# CPNE3 CPNE3 protein in Bos taurus

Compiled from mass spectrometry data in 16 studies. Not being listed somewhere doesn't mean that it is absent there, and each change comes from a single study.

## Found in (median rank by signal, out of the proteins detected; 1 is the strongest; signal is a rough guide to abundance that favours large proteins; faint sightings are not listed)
- blastocyst  #350 of 2200 (2 studies, 330 to 360)
- granulosa cells  #670 of 4100 (1 study)
- MDBK cells  #620 of 3100 (1 study)
- MDBK cells (Bos taurus with Caprine alphaherpesvirus 1)  #680 of 3100 (1 study)
- rumen epithelium  #770 of 3000 (1 study)
- corpus luteum  #800 of 1700 (1 study)
- endometrial epithelial cells  #850 of 1700 (1 study)
- anterior pituitary  #1300 of 3800 (1 study)
- arcuate nucleus  #1400 of 4300 (1 study)
- submandibular gland  #1700 of 3100 (1 study)
- kidney  #2300 of 5200 (1 study)
- testis  #2200 of 4400 (1 study)
- myoblasts  #2400 of 4800 (1 study)

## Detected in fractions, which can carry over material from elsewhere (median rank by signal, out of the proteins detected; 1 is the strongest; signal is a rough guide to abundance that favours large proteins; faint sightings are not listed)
- BL20 cells, extracellular vesicles (Bos taurus with Theileria annulata)  #220 of 810 (1 study)
- lens cortex, insoluble fraction  #350 of 1200 (1 study)

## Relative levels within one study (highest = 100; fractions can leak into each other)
- blastocyst 100, 4-6 cell embryo 11

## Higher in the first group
- blastocyst vs 8-12 cell stage [pools of 4 in vivo-developed embryos from Holstein donor cows]: quantified only in blastocyst (n=4)

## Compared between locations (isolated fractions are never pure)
- outer cortex region 2 vs inner cortex [insoluble fraction of lens cortex fiber cells from bovine lenses]: 1.9x higher (n=4)